# Os05g0204900 Serine/threonine-protein phosphatase 5, Oryza sativa

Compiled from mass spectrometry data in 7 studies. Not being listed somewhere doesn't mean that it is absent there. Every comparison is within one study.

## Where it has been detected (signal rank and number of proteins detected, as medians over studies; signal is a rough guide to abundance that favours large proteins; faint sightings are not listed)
- leaf [no. 1100 of 7700 (4 studies, 970 to 1900)]
- shoot [no. 1000 of 4300 (1 study)]
- shoot (Oryza sativa with Rhizoctonia solani) [no. 1100 of 4300 (1 study)]
- seed [no. 1700 of 6000 (1 study)]
- seedling [no. 1500 of 4200 (1 study)]
- cultured cells [no. 1200 of 1900 (1 study)]

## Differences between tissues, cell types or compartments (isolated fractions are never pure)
- seed vs leaf [Oryza sativa]: 1.5× lower (n=3)